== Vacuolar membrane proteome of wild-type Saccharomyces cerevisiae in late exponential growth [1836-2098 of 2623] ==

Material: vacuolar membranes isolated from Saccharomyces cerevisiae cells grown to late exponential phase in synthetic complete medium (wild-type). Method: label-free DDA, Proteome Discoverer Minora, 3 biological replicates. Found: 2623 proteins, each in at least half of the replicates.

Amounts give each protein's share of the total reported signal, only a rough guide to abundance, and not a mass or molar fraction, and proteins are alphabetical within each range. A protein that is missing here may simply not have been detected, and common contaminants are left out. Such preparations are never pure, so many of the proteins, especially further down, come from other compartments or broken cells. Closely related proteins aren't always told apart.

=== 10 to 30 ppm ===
{"gene": "CIT2", "name": "Citrate synthase, peroxisomal"}
{"gene": "CTS1", "name": "Endochitinase"}
{"gene": "DFG10", "name": "Polyprenal reductase"}
{"gene": "DHR2", "name": "Probable ATP-dependent RNA helicase DHR2"}
{"gene": "DLD3", "name": "D-2-hydroxyglutarate--pyruvate transhydrogenase DLD3"}
{"gene": "ESA1", "name": "Histone acetyltransferase ESA1"}
{"gene": "FPR3", "name": "Peptidyl-prolyl cis-trans isomerase"}
{"gene": "GLC7", "name": "Serine/threonine-protein phosphatase PP1-2"}
{"gene": "HOG1", "name": "Mitogen-activated protein kinase HOG1"}
{"gene": "IMP1", "name": "Mitochondrial inner membrane protease subunit 1"}
{"gene": "MPC3", "name": "Mitochondrial pyruvate carrier 3"}
{"gene": "MRP21", "name": "Small ribosomal subunit protein bS21m"}
{"gene": "MTG2", "name": "GTPase MTG2, mitochondrial"}
{"gene": "MTM1", "name": "Mitochondrial carrier protein MTM1"}
{"gene": "MVP1", "name": "Sorting nexin MVP1"}
{"gene": "NBA1", "name": "Protein NBA1"}
{"gene": "NCS2", "name": "Cytoplasmic tRNA 2-thiolation protein 2"}
{"gene": "NST1", "name": "Stress response protein NST1"}
{"gene": "OCT1", "name": "Mitochondrial intermediate peptidase"}
{"gene": "PGM2", "name": "Phosphoglucomutase 2"}
{"gene": "RAD50", "name": "DNA repair protein RAD50"}
{"gene": "RIO2", "name": "Serine/threonine-protein kinase RIO2"}
{"gene": "RRP1", "name": "Ribosomal RNA-processing protein 1"}
{"gene": "RSC8", "name": "Chromatin structure-remodeling complex protein RSC8"}
{"gene": "SAP4", "name": "SIT4-associating protein SAP4"}
{"gene": "SER3", "name": "D-3-phosphoglycerate dehydrogenase 1"}
{"gene": "SIL1", "name": "Nucleotide exchange factor SIL1"}
{"gene": "SMC2", "name": "Structural maintenance of chromosomes protein 2"}
{"gene": "STH1", "name": "Nuclear protein STH1/NPS1"}
{"gene": "TRP2", "name": "Anthranilate synthase component 1"}
{"gene": "WSC2", "name": "Cell wall integrity and stress response component 2"}
{"gene": "YHL008C", "name": "Uncharacterized transporter YHL008C"}
{"gene": "YMR295C", "name": "Uncharacterized protein YMR295C"}
{"gene": "YOR296W", "name": "Uncharacterized protein YOR296W"}
{"gene": "YOR342C", "name": "Uncharacterized protein YOR342C"}

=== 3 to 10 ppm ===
{"gene_name": "ACP1", "description": "Acyl carrier protein, mitochondrial"}
{"gene_name": "ADE1", "description": "Phosphoribosylaminoimidazole-succinocarboxamide synthase"}
{"gene_name": "ADE16", "description": "Bifunctional purine biosynthesis protein ADE16"}
{"gene_name": "AEP2", "description": "ATPase expression protein 2, mitochondrial"}
{"gene_name": "AIF1", "description": "Apoptosis-inducing factor 1"}
{"gene_name": "APD1", "description": "Actin patches distal protein 1"}
{"gene_name": "APL4", "description": "AP-1 complex subunit gamma-1"}
{"gene_name": "APM3", "description": "AP-3 complex subunit mu"}
{"gene_name": "ARC1", "description": "tRNA-aminoacylation cofactor ARC1"}
{"gene_name": "ARC18", "description": "Actin-related protein 2/3 complex subunit 3"}
{"gene_name": "ARG2", "description": "Amino-acid acetyltransferase, mitochondrial"}
{"gene_name": "ARH1", "description": "Probable NADPH:adrenodoxin oxidoreductase, mitochondrial"}
{"gene_name": "ARP9", "description": "Actin-like protein ARP9"}
{"gene_name": "ASN1", "description": "Asparagine synthetase [glutamine-hydrolyzing] 1"}
{"gene_name": "ATF2", "description": "Alcohol O-acetyltransferase 2"}
{"gene_name": "ATG44", "description": "Mitofissin"}
{"gene_name": "ATP22", "description": "Mitochondrial translation factor ATP22"}
{"gene_name": "BDF2", "description": "Bromodomain-containing factor 2"}
{"gene_name": "BET3", "description": "Trafficking protein particle complex subunit BET3"}
{"gene_name": "BLM10", "description": "Proteasome activator BLM10"}
{"gene_name": "BOI1", "description": "BEM1-interacting protein 1"}
{"gene_name": "BRE1", "description": "E3 ubiquitin-protein ligase BRE1"}
{"gene_name": "BRF1", "description": "Transcription factor IIIB 70 kDa subunit"}
{"gene_name": "BSC6", "description": "Bypass of stop codon protein 6"}
{"gene_name": "CAF4", "description": "CCR4-associated factor 4"}
{"gene_name": "CAJ1", "description": "Protein CAJ1"}
{"gene_name": "CAR2", "description": "Ornithine aminotransferase"}
{"gene_name": "CCE1", "description": "Cruciform cutting endonuclease 1, mitochondrial"}
{"gene_name": "CCP1", "description": "Cytochrome c peroxidase, mitochondrial"}
{"gene_name": "CCS1", "description": "Superoxide dismutase 1 copper chaperone"}
{"gene_name": "CCT5", "description": "T-complex protein 1 subunit epsilon"}
{"gene_name": "CCT6", "description": "T-complex protein 1 subunit zeta"}
{"gene_name": "CDC9", "description": "DNA ligase 1"}
{"gene_name": "CEM1", "description": "3-oxoacyl-[acyl-carrier-protein] synthase homolog"}
{"gene_name": "CIN8", "description": "Kinesin-like protein CIN8"}
{"gene_name": "CKI1", "description": "Choline kinase"}
{"gene_name": "CMK2", "description": "Calcium/calmodulin-dependent protein kinase II"}
{"gene_name": "COF1", "description": "Cofilin"}
{"gene_name": "COG3", "description": "Conserved oligomeric Golgi complex subunit 3"}
{"gene_name": "COS10", "description": "Protein COS10"}
{"gene_name": "COS6", "description": "Protein COS6"}
{"gene_name": "COX18", "description": "Cytochrome c oxidase assembly protein COX18, mitochondrial"}
{"gene_name": "COX4", "description": "Cytochrome c oxidase subunit 4, mitochondrial"}
{"gene_name": "CPA2", "description": "Carbamoyl phosphate synthase arginine-specific large chain"}
{"gene_name": "CRM2", "description": "Homeostatic regulator of DAG"}
{"gene_name": "CRT10", "description": "Protein CRT10"}
{"gene_name": "DAK1", "description": "Dihydroxyacetone kinase 1"}
{"gene_name": "DBP5", "description": "ATP-dependent RNA helicase DBP5"}
{"gene_name": "DBP7", "description": "ATP-dependent RNA helicase DBP7"}
{"gene_name": "DED81", "description": "Asparagine--tRNA ligase, cytoplasmic"}
{"gene_name": "DER1", "description": "Degradation in the endoplasmic reticulum protein 1"}
{"gene_name": "DLT1", "description": "Defect at low temperature protein 1"}
{"gene_name": "DOT6", "description": "Transcriptional regulatory protein DOT6"}
{"gene_name": "DUN1", "description": "DNA damage response protein kinase DUN1"}
{"gene_name": "ECM16", "description": "Probable ATP-dependent RNA helicase DHR1"}
{"gene_name": "EEB1", "description": "Medium-chain fatty acid ethyl ester synthase/esterase 1"}
{"gene_name": "EMW1", "description": "Essential for maintenance of the cell wall protein 1"}
{"gene_name": "ENA1", "description": "Sodium/potassium exporting P-type ATPase 1"}
{"gene_name": "ERG13", "description": "Hydroxymethylglutaryl-CoA synthase"}
{"gene_name": "ESBP6", "description": "Uncharacterized transporter ESBP6"}
{"gene_name": "EXO84", "description": "Exocyst complex component EXO84"}
{"gene_name": "FAR3", "description": "Factor arrest protein 3"}
{"gene_name": "FEN2", "description": "Pantothenate transporter FEN2"}
{"gene_name": "FMP46", "description": "Putative redox protein FMP46, mitochondrial"}
{"gene_name": "FRE7", "description": "Ferric/cupric reductase transmembrane component 7"}
{"gene_name": "FRK1", "description": "Fatty acyl-CoA synthetase and RNA processing-associated kinase 1"}
{"gene_name": "FRQ1", "description": "Calcium-binding protein NCS-1"}
{"gene_name": "FSH3", "description": "Family of serine hydrolases 3"}
{"gene_name": "FUN30", "description": "ATP-dependent helicase FUN30"}
{"gene_name": "GCN3", "description": "Translation initiation factor eIF2B subunit alpha"}
{"gene_name": "GCV3", "description": "Glycine cleavage system H protein, mitochondrial"}
{"gene_name": "GEP3", "description": "Genetic interactor of prohibitins 3, mitochondrial"}
{"gene_name": "GMC1", "description": "Putative multicopper oxidase GMC1"}
{"gene_name": "GPB1", "description": "Guanine nucleotide-binding protein subunit beta 1"}
{"gene_name": "GPX2", "description": "Glutathione peroxidase-like peroxiredoxin 2"}
{"gene_name": "GWT1", "description": "GPI-anchored wall transfer protein 1"}
{"gene_name": "HCA4", "description": "ATP-dependent RNA helicase HCA4"}
{"gene_name": "HMO1", "description": "High mobility group protein 1"}
{"gene_name": "HMX1", "description": "Heme-binding protein HMX1"}
{"gene_name": "HSH155", "description": "U2 snRNP component HSH155"}
{"gene_name": "HSP10", "description": "10 kDa heat shock protein, mitochondrial"}
{"gene_name": "HTS1", "description": "Histidine--tRNA ligase, mitochondrial"}
{"gene_name": "HYP2", "description": "Eukaryotic translation initiation factor 5A-1"}
{"gene_name": "IDP3", "description": "Isocitrate dehydrogenase [NADP]"}
{"gene_name": "IRC3", "description": "Putative ATP-dependent helicase IRC3"}
{"gene_name": "IRC5", "description": "Uncharacterized ATP-dependent helicase IRC5"}
{"gene_name": "KEL3", "description": "Kelch repeat-containing protein 3"}
{"gene_name": "KIP1", "description": "Kinesin-like protein KIP1"}
{"gene_name": "KSS1", "description": "Mitogen-activated protein kinase KSS1"}
{"gene_name": "KTI12", "description": "Protein KTI12"}
{"gene_name": "KTR5", "description": "Probable mannosyltransferase KTR5"}
{"gene_name": "LCL2", "description": "Long chronological lifespan protein 2"}
{"gene_name": "LIP2", "description": "Octanoyltransferase, mitochondrial"}
{"gene_name": "LPP1", "description": "Lipid phosphate phosphatase 1"}
{"gene_name": "MAK16", "description": "Protein MAK16"}
{"gene_name": "MAM33", "description": "Mitochondrial acidic protein MAM33"}
{"gene_name": "MAP1", "description": "Methionine aminopeptidase 1"}
{"gene_name": "MCA1", "description": "Metacaspase-1"}
{"gene_name": "MDM12", "description": "Mitochondrial distribution and morphology protein 12"}
{"gene_name": "MDM34", "description": "Mitochondrial distribution and morphology protein 34"}
{"gene_name": "MEF2", "description": "Ribosome-releasing factor 2, mitochondrial"}
{"gene_name": "MEP1", "description": "Ammonium transporter MEP1"}
{"gene_name": "MGE1", "description": "GrpE protein homolog, mitochondrial"}
{"gene_name": "MIM2", "description": "Mitochondrial import protein 2"}
{"gene_name": "MNN4", "description": "Mannosyltransferase regulator 4"}
{"gene_name": "MRM1", "description": "rRNA methyltransferase 1, mitochondrial"}
{"gene_name": "MRP17", "description": "Small ribosomal subunit protein bS6m"}
{"gene_name": "MRPL32", "description": "Large ribosomal subunit protein bL32m"}
{"gene_name": "MRS2", "description": "Magnesium transporter MRS2, mitochondrial"}
{"gene_name": "MRS3", "description": "Mitochondrial RNA-splicing protein MRS3"}
{"gene_name": "MRX1", "description": "MIOREX complex component 1"}
{"gene_name": "MRX10", "description": "MIOREX complex component 10"}
{"gene_name": "MRX8", "description": "MIOREX complex component 8"}
{"gene_name": "MSB2", "description": "Signaling mucin MSB2"}
{"gene_name": "MSS2", "description": "Protein MSS2, mitochondrial"}
{"gene_name": "MSS4", "description": "Phosphatidylinositol 4-phosphate 5-kinase MSS4"}
{"gene_name": "MTF2", "description": "Mitochondrial translation factor 2"}
{"gene_name": "MTO1", "description": "Mitochondrial translation optimization protein 1"}
{"gene_name": "NAB2", "description": "Nuclear polyadenylated RNA-binding protein NAB2"}
{"gene_name": "NAT1", "description": "N-terminal acetyltransferase A complex subunit NAT1"}
{"gene_name": "NBP1", "description": "NAP1-binding protein"}
{"gene_name": "NHX1", "description": "Endosomal/prevacuolar sodium/hydrogen exchanger"}
{"gene_name": "NIP1", "description": "Eukaryotic translation initiation factor 3 subunit C"}
{"gene_name": "NOC3", "description": "Nucleolar complex-associated protein 3"}
{"gene_name": "NOP2", "description": "25S rRNA (cytosine(2870)-C(5))-methyltransferase"}
{"gene_name": "NOP53", "description": "Ribosome biogenesis protein NOP53"}
{"gene_name": "NPL3", "description": "Serine/arginine (SR)-type shuttling mRNA binding protein NPL3"}
{"gene_name": "NRP1", "description": "Putative RNA-binding protein involved in heterochromatin assembly"}
{"gene_name": "NRT1", "description": "Nicotinamide riboside transporter 1"}
{"gene_name": "NUF2", "description": "Kinetochore protein NUF2"}
{"gene_name": "NUP120", "description": "Nucleoporin NUP120"}
{"gene_name": "NUP53", "description": "Nucleoporin NUP53"}
{"gene_name": "NUP60", "description": "Nucleoporin NUP60"}
{"gene_name": "NUP84", "description": "Nucleoporin NUP84"}
{"gene_name": "NUT1", "description": "Mediator of RNA polymerase II transcription subunit 5"}
{"gene_name": "ORC5", "description": "Origin recognition complex subunit 5"}
{"gene_name": "PCP1", "description": "Rhomboid protein 1, mitochondrial"}
{"gene_name": "PDC6", "description": "Pyruvate decarboxylase isozyme 3"}
{"gene_name": "PDR11", "description": "ATP-dependent permease PDR11"}
{"gene_name": "PET8", "description": "Putative mitochondrial carrier protein PET8"}
{"gene_name": "PEX19", "description": "Peroxisomal membrane protein import receptor PEX19"}
{"gene_name": "PKP2", "description": "[Pyruvate dehydrogenase (acetyl-transferring)] kinase 2, mitochondrial"}
{"gene_name": "PKR1", "description": "V-type ATPase assembly factor PKR1"}
{"gene_name": "PMU1", "description": "Probable phosphoglycerate mutase PMU1"}
{"gene_name": "POP8", "description": "Ribonucleases P/MRP protein subunit POP8"}
{"gene_name": "PRE1", "description": "Proteasome subunit beta type-4"}
{"gene_name": "PRE6", "description": "Proteasome subunit alpha type-4"}
{"gene_name": "PRE8", "description": "Proteasome subunit alpha type-2"}
{"gene_name": "PRP16", "description": "Pre-mRNA-splicing factor ATP-dependent RNA helicase PRP16"}
{"gene_name": "PRS5", "description": "Ribose-phosphate pyrophosphokinase 5"}
{"gene_name": "PUF6", "description": "Pumilio homology domain family member 6"}
{"gene_name": "QNS1", "description": "Glutamine-dependent NAD(+) synthetase"}
{"gene_name": "RAD2", "description": "DNA repair protein RAD2"}
{"gene_name": "RAV1", "description": "Regulator of V-ATPase in vacuolar membrane protein 1"}
{"gene_name": "RBG1", "description": "Ribosome-interacting GTPase 1"}
{"gene_name": "REP2", "description": "Partitioning protein REP2"}
{"gene_name": "RFA3", "description": "Replication factor A protein 3"}
{"gene_name": "RIT1", "description": "tRNA A64-2'-O-ribosylphosphate transferase"}
{"gene_name": "RNA1", "description": "Ran GTPase-activating protein 1"}
{"gene_name": "RNR3", "description": "Ribonucleoside-diphosphate reductase large chain 2"}
{"gene_name": "RPG1", "description": "Eukaryotic translation initiation factor 3 subunit A"}
{"gene_name": "RPL36A", "description": "Large ribosomal subunit protein eL36A"}
{"gene_name": "RPO41", "description": "DNA-directed RNA polymerase, mitochondrial"}
{"gene_name": "RPP2B", "description": "Large ribosomal subunit protein P2B"}
{"gene_name": "RPS28A", "description": "Small ribosomal subunit protein eS28A"}
{"gene_name": "RRB1", "description": "Ribosome assembly protein RRB1"}
{"gene_name": "RSB1", "description": "Sphingoid long-chain base transporter RSB1"}
{"gene_name": "SAM2", "description": "S-adenosylmethionine synthase 2"}
{"gene_name": "SCD5", "description": "Protein SCD5"}
{"gene_name": "SCH9", "description": "Serine/threonine-protein kinase SCH9"}
{"gene_name": "SCS22", "description": "Vesicle-associated membrane protein-associated protein SCS22"}
{"gene_name": "SEC7", "description": "ADP-ribosylation factor guanine nucleotide-exchange factor SEC7"}
{"gene_name": "SET3", "description": "SET domain-containing protein 3"}
{"gene_name": "SIA1", "description": "Protein SIA1"}
{"gene_name": "SKI3", "description": "Superkiller protein 3"}
{"gene_name": "SLS1", "description": "Sigma-like sequence protein 1, mitochondrial"}
{"gene_name": "SLY1", "description": "Protein SLY1"}
{"gene_name": "SMC5", "description": "Structural maintenance of chromosomes protein 5"}
{"gene_name": "SMC6", "description": "Structural maintenance of chromosomes protein 6"}
{"gene_name": "SNA3", "description": "Protein SNA3"}
{"gene_name": "SPT23", "description": "Protein SPT23"}
{"gene_name": "SRP40", "description": "Suppressor protein SRP40"}
{"gene_name": "SSP120", "description": "Protein SSP120"}
{"gene_name": "STB6", "description": "Protein STB6"}
{"gene_name": "SWF1", "description": "Palmitoyltransferase SWF1"}
{"gene_name": "SXM1", "description": "Importin beta SMX1"}
{"gene_name": "SYN8", "description": "Syntaxin-8"}
{"gene_name": "SYP1", "description": "Suppressor of yeast profilin deletion"}
{"gene_name": "TAF6", "description": "SAGA complex/transcription factor TFIID complex subunit TAF6"}
{"gene_name": "TAL1", "description": "Transaldolase"}
{"gene_name": "TEL1", "description": "Serine/threonine-protein kinase TEL1"}
{"gene_name": "TIM10", "description": "Mitochondrial import inner membrane translocase subunit TIM10"}
{"gene_name": "TMA20", "description": "Translation machinery-associated protein 20"}
{"gene_name": "TMA46", "description": "Translation machinery-associated protein 46"}
{"gene_name": "TMN2", "description": "Transmembrane 9 superfamily member 2"}
{"gene_name": "TOM1", "description": "E3 ubiquitin-protein ligase TOM1"}
{"gene_name": "TPA1", "description": "Prolyl 3,4-dihydroxylase TPA1"}
{"gene_name": "TRM732", "description": "tRNA (32-2'-O)-methyltransferase regulator TRM732"}
{"gene_name": "TRX2", "description": "Thioredoxin-2"}
{"gene_name": "TY3B-G", "description": "Transposon Ty3-G Gag-Pol polyprotein"}
{"gene_name": "UBX7", "description": "UBX domain-containing protein 7"}
{"gene_name": "UPF3", "description": "Nonsense-mediated mRNA decay protein 3"}
{"gene_name": "UTP15", "description": "U3 small nucleolar RNA-associated protein 15"}
{"gene_name": "UTP8", "description": "U3 small nucleolar RNA-associated protein 8"}
{"gene_name": "VID30", "description": "GID complex subunit 1"}
{"gene_name": "VPS20", "description": "Vacuolar protein sorting-associated protein 20"}
{"gene_name": "VPS52", "description": "Vacuolar protein sorting-associated protein 52"}
{"gene_name": "VPS73", "description": "Vacuolar protein sorting-associated protein 73"}
{"gene_name": "YAK1", "description": "Dual specificity protein kinase YAK1"}
{"gene_name": "YBP2", "description": "YAP1-binding protein 2"}
{"gene_name": "YBR056W", "description": "Uncharacterized glycosyl hydrolase YBR056W"}
{"gene_name": "YBR220C", "description": "Uncharacterized membrane protein YBR220C"}
{"gene_name": "YDR341C", "description": "Arginine--tRNA ligase, cytoplasmic"}
{"gene_name": "YEA6", "description": "Mitochondrial nicotinamide adenine dinucleotide transporter 2"}
{"gene_name": "YFT2", "description": "Acyl-coenzyme A diphosphatase YFT2"}
{"gene_name": "YGL117W", "description": "Uncharacterized protein YGL117W"}
{"gene_name": "YGR016W", "description": "Uncharacterized membrane protein YGR016W"}
{"gene_name": "YHL026C", "description": "Uncharacterized protein YHL026C"}
{"gene_name": "YHR033W", "description": "Uncharacterized protein YHR033W"}
{"gene_name": "YIL067C", "description": "Uncharacterized protein YIL067C"}
{"gene_name": "YMR310C", "description": "Putative methyltransferase YMR310C"}
{"gene_name": "YNK1", "description": "Nucleoside diphosphate kinase"}
{"gene_name": "YNL095C", "description": "Uncharacterized transporter YNL095C"}
{"gene_name": "YNL134C", "description": "Uncharacterized protein YNL134C"}
{"gene_name": "YPL245W", "description": "Uncharacterized protein YPL245W"}
{"gene_name": "YPR071W", "description": "Uncharacterized membrane protein YPR071W"}
{"gene_name": "YPR1", "description": "Aldehyde reductase YPR1"}
{"gene_name": "YSP3", "description": "Subtilisin-like protease 3"}